# Bola2 (BolA-like protein 2) in Mus musculus [Q8BGS2] (entries 1 to 165 of 330)

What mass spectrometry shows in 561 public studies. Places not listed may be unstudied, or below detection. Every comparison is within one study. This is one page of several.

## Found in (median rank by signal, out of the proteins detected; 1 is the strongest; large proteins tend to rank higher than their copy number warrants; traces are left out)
- small cell lung cancer cells	#440 of 5700 (1 study)
- immortalized bone marrow-derived macrophages	#460 of 4400 (5 studies, 420 to 800)
- BMA3.1A7 cells	#530 of 5500 (1 study)
- Hoxb8-derived macrophages	#530 of 5100 (2 studies, 510 to 560)
- mast cells	#720 of 6600 (1 study)
- CGR8 cells	#690 of 6000 (1 study)
- oocytes and preimplantation embryos	#460 of 2600 (1 study)
- pluripotent stem cells	#800 of 7000 (1 study)
- spinal cord stem cell cultures	#850 of 7700 (1 study)
- MII oocytes	#700 of 5200 (3 studies, 560 to 950)
- oocytes	#590 of 3600 (5 studies, 340 to 1700)
- 8-cell embryo	#630 of 3900 (2 studies, 530 to 740)
- late 2-cell embryo	#730 of 5200 (2 studies, 400 to 1100)
- intestinal crypts	#670 of 4100 (1 study)
- neuroblastoma tumor	#960 of 8200 (2 studies, 540 to 1400)
- Hepa 1-6 cells	#830 of 6100 (2 studies, 540 to 1100)
- hematopoietic progenitor cells	#910 of 6600 (1 study)
- pancreatic cancer cells	#950 of 7100 (1 study)
- muscle-tendon junction	#670 of 3400 (1 study)
- late 1-cell embryo	#840 of 5200 (2 studies, 490 to 1200)
- AML cells	#890 of 5600 (1 study)
- BV-2 cells	#920 of 6000 (5 studies, 400 to 1600)
- Hoxb8 progenitor cells	#840 of 4800 (1 study)
- blastocyst	#830 of 4400 (3 studies, 510 to 1500)
- RAW264.7 cells	#910 of 5100 (4 studies, 830 to 1100)
- peritoneal macrophages	#1100 of 6800 (1 study)
- IMG microglial cells	#1100 of 7700 (2 studies, 880 to 1400)
- bone marrow	#1100 of 6200 (3 studies, 740 to 1700)
- femur	#1100 of 6200 (1 study)
- NCU10K cells	#830 of 3600 (1 study)
- morula	#810 of 3300 (3 studies, 560 to 1100)
- CD4+ T cells	#1100 of 6100 (7 studies, 550 to 3200)
- forearm bone	#1200 of 6400 (1 study)
- full-grown oocytes	#680 of 2200 (1 study)
- AML12 cells	#960 of 4100 (3 studies, 890 to 1300)
- CD8+ T cells	#1200 of 6600 (13 studies, middle half 750 to 1900)
- Ba/F3 cells	#1100 of 4900 (3 studies, 580 to 1600)
- blood progenitor cells	#1400 of 8300 (1 study)
- embryonic cerebral cortex	#1200 of 6200 (2 studies, 880 to 1500)
- bone marrow inflammatory monocytes	#1300 of 6700 (1 study)
- Paneth cells (Mus musculus with Salmonella enterica)	#1100 of 4600 (1 study)
- pelvis	#1200 of 6100 (1 study)
- pancreatic epithelial cells	#1200 of 5400 (1 study)
- embryo	#1200 of 5400 (2 studies, 690 to 1700)
- pre-B cells	#910 of 3000 (2 studies, 720 to 1100)
- gastrocnemius muscle	#1100 of 4100 (3 studies, 980 to 2200)
- spleen T cells	#960 of 3300 (1 study)
- bEnd.3 cells	#1200 of 5300 (2 studies, 1000 to 1400)
- round spermatids	#1300 of 6100 (2 studies, 1000 to 1600)
- Paneth cells	#1200 of 4600 (1 study)
- embryonic stem cells	#1200 of 5000 (25 studies, middle half 860 to 1600)
- spinal cord	#1000 of 3400 (4 studies, 240 to 1700)
- 4-cell embryo	#800 of 2000 (3 studies, 500 to 900)
- lung adenocarcinoma cells	#1300 of 5500 (1 study)
- cytotoxic T cells	#1400 of 6600 (5 studies, 450 to 2400)
- renal proximal tubule cells	#800 of 2000 (1 study)
- neocortex	#1300 of 5100 (1 study)
- spermatogonia	#1400 of 5900 (2 studies, 1100 to 1700)
- cerebellum	#1300 of 5500 (7 studies, 820 to 1900)
- 1-cell embryo	#830 of 2000 (2 studies, 750 to 900)
- activated splenocytes	#1300 of 5000 (1 study)
- orthotopic ovarian tumor	#570 of 930 (1 study)
- hypothalamus	#1300 of 5000 (8 studies, middle half 900 to 1500)
- lens	#1000 of 3100 (2 studies, 1000 to 1100)
- pancreas	#1600 of 7400 (2 studies, 1400 to 1900)
- bone marrow-derived dendritic cells	#1100 of 3200 (1 study)
- cortical GFP-negative cells	#1100 of 3200 (1 study)
- 2-cell embryo	#820 of 1800 (2 studies, 730 to 920)
- somites	#1700 of 7500 (1 study)
- macrophages	#1400 of 5500 (2 studies)
- T cells	#1600 of 6800 (2 studies, 1100 to 2200)
- iKras PDAC cells	#1400 of 5100 (1 study)
- mammary tumor cells	#1000 of 2800 (2 studies, 970 to 1100)
- leukemia stem cells	#1500 of 6100 (2 studies, 1100 to 2000)
- LSK hematopoietic stem and progenitor cells	#780 of 1500 (1 study)
- calvarial osteoblasts	#1400 of 4800 (1 study)
- liver sinusoidal endothelial cells	#1600 of 6500 (1 study)
- cardiac endothelial cells	#940 of 2100 (1 study)
- activated B cells	#1800 of 7800 (2 studies, 1700 to 1900)
- neural progenitor cells	#1400 of 4600 (2 studies, 1000 to 1800)
- natural killer cells	#1400 of 4600 (2 studies, 1200 to 1600)
- pancreatic islets	#1600 of 5700 (4 studies, 820 to 5400)
- cortico-hippocampal neurons	#1300 of 3800 (1 study)
- anterior presomitic mesoderm	#1900 of 7500 (1 study)
- tendon	#1300 of 3600 (1 study)
- NIH-3T3 cells	#1400 of 4400 (6 studies, 800 to 2400)
- posterior presomitic mesoderm	#1900 of 7400 (1 study)
- cortical cultures	#1100 of 2700 (2 studies, 400 to 1900)
- cortex	#1300 of 3400 (4 studies, 960 to 2000)
- soleus muscle	#1400 of 4200 (5 studies, 1100 to 2700)
- sciatic nerve	#1800 of 6400 (5 studies, 1200 to 2700)
- ovary	#1800 of 6900 (2 studies, 1600 to 2000)
- rectus femoris muscle	#1100 of 2700 (1 study)
- cancer-associated fibroblasts	#1600 of 5500 (1 study)
- preCFU-E bone marrow progenitors	#1500 of 4400 (1 study)
- metaphase II oocytes	#910 of 1600 (1 study)
- quadriceps muscle	#1500 of 4200 (2 studies, 1200 to 1700)
- thymus	#2000 of 7800 (3 studies, 1400 to 4400)
- hippocampal neurons	#2000 of 8000 (1 study)
- naive CD4+ T cells	#1300 of 3100 (1 study)
- Hoxb8-derived neutrophils	#1500 of 3900 (1 study)
- tibialis anterior muscle	#1000 of 1900 (1 study)
- spleen	#2000 of 7000 (10 studies, middle half 1600 to 2100)
- large intestine	#2000 of 7300 (1 study)
- gonadal adipose tissue	#1900 of 6400 (1 study)
- stomach	#2100 of 7700 (3 studies, 1600 to 2500)
- sublingual gland	#1500 of 3900 (1 study)
- fetal liver HSPCs	#1500 of 3800 (1 study)
- testis	#1900 of 5900 (7 studies, 940 to 2600)
- bone marrow pro/pre-B cells	#1600 of 4200 (1 study)
- Th2 cells	#2100 of 7200 (2 studies, 1100 to 3100)
- germinal vesicle oocytes	#1500 of 3800 (2 studies, 890 to 2100)
- spermatocytes	#2100 of 7000 (1 study)
- blood plasma	#1200 of 2400 (1 study)
- jejunum	#2100 of 6700 (2 studies, 1900 to 2200)
- bone marrow monocytes	#1600 of 4100 (1 study)
- bone marrow-derived macrophages (Mus musculus with Mycobacterium avium)	#1200 of 2100 (1 study)
- pericytes	#1800 of 5000 (1 study)
- bone marrow neutrophils	#1600 of 4000 (3 studies, 1600 to 2900)
- preosteoclasts	#1900 of 5600 (1 study)
- skin fibroblasts	#1900 of 5400 (1 study)
- Th17 cells	#1400 of 3100 (1 study)
- kidney tubules	#2000 of 6100 (2 studies)
- C2C12 myoblasts	#1100 of 1700 (1 study)
- embryonic fibroblasts	#1900 of 5500 (23 studies, middle half 1500 to 2500)
- osteoclasts	#1500 of 3400 (1 study)
- splenic red pulp macrophages	#2100 of 6400 (1 study)
- marginal zone B cells	#1900 of 4900 (1 study)
- splenic marginal zone B cells	#1900 of 4900 (1 study)
- LM3 cells	#2000 of 5800 (1 study)
- hippocampus	#1800 of 4700 (30 studies, middle half 1400 to 2200)
- cerebral cortex	#1800 of 4500 (11 studies, middle half 1600 to 2100)
- γδT17 cells	#2100 of 6100 (1 study)
- bone marrow-derived macrophages	#1800 of 4300 (12 studies, middle half 1200 to 2000)
- lung	#2100 of 6300 (13 studies, middle half 1900 to 2600)
- cortical neurons	#1900 of 5200 (8 studies, middle half 1000 to 2300)
- Pfa1 cells	#1700 of 4100 (1 study)
- primary myoblasts	#1900 of 5000 (2 studies, 1100 to 2700)
- neural stem cells	#1700 of 4000 (3 studies, 820 to 4200)
- epididymal white adipose tissue	#2000 of 5500 (4 studies, 1100 to 2900)
- preMegE bone marrow progenitors	#1800 of 4200 (1 study)
- olfactory bulb	#1600 of 3600 (1 study)
- peripheral nerve	#1500 of 2900 (1 study)
- brain	#2000 of 5400 (35 studies, middle half 1700 to 2500)
- cortical cultures (Mus musculus with Human alphaherpesvirus 1)	#1800 of 4100 (1 study)
- frontal cortex	#1800 of 4200 (1 study)
- retinal progenitor cells	#1900 of 4700 (1 study)
- spinal cord macrophages	#2500 of 8400 (1 study)
- immortalized macrophages	#1600 of 3400 (2 studies, 1400 to 1900)
- muscle stem cells	#2200 of 5900 (2 studies, 1500 to 2800)
- calvaria	#1900 of 4600 (1 study)
- heart	#1900 of 4600 (19 studies, middle half 1700 to 2400)
- granulosa cells	#1600 of 3200 (1 study)
- naive CD8+ T cells	#1900 of 4300 (1 study)
- mIMCD3 cells	#2100 of 5400 (1 study)
- head	#2200 of 5800 (1 study)
- RAW264.7 cells (Mus musculus with Streptococcus suis)	#1500 of 2800 (1 study)
- skeletal muscle	#1800 of 3700 (10 studies, middle half 1700 to 2300)
- Neuro-2a cells	#2400 of 6900 (3 studies, 860 to 3800)
- colon	#2500 of 7500 (5 studies, 1200 to 4100)
- Hoxb8-FL cells	#1500 of 2600 (1 study)
- C2C12 myotubes	#1800 of 3800 (3 studies, 1600 to 3900)
- retina	#2100 of 5100 (6 studies, 1000 to 3200)
- MutuDC cells	#2400 of 6400 (1 study)
- left ventricle	#2100 of 4800 (5 studies, 1700 to 3200)